## Homo sapiens MYMX Protein myomixer

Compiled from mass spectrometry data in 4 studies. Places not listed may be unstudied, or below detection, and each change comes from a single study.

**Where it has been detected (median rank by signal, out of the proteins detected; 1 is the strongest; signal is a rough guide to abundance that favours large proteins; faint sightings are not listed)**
- iPSC-derived cardiomyocytes — #7000 of 11000 (1 study)

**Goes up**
- differentiation day 1 (24 h) vs proliferating myoblasts (day -1), in immortalized human KM155C25 skeletal muscle satellite cells: 5× (n=3)
- differentiation day 2 (48 h) vs proliferating myoblasts (day -1), in immortalized human KM155C25 skeletal muscle satellite cells: 5.5× (n=3)
- differentiation day 3 (72 h) vs proliferating myoblasts (day -1), in immortalized human KM155C25 skeletal muscle satellite cells: 3.3× (n=3)
- differentiation day 4 (96 h) vs proliferating myoblasts (day -1), in immortalized human KM155C25 skeletal muscle satellite cells: 1.6× (n=3)
- doxycycline-induced expanded PABPN1 (Ala16) vs vehicle, in cytosolic fraction of human MB135 myoblasts with inducible PABPN1 Ala16: 1.7× (n=3)
- rosiglitazone vs DMSO (8 days), in in vitro differentiated human SGBS adipocytes: 2.3× (n=3)
- 10 µM TBBPS vs DMSO (8 days), in in vitro differentiated human SGBS adipocytes: 2× (n=4)
- 10 µM TCBPS vs DMSO (8 days), in in vitro differentiated human SGBS adipocytes: 2.8× (n=4)

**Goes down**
- 10 µM TBBPA vs DMSO (8 days), in in vitro differentiated human SGBS adipocytes: 1.7× (n=4)
- 10 µM TCBPA vs DMSO (8 days), in in vitro differentiated human SGBS adipocytes: 1.9× (n=4)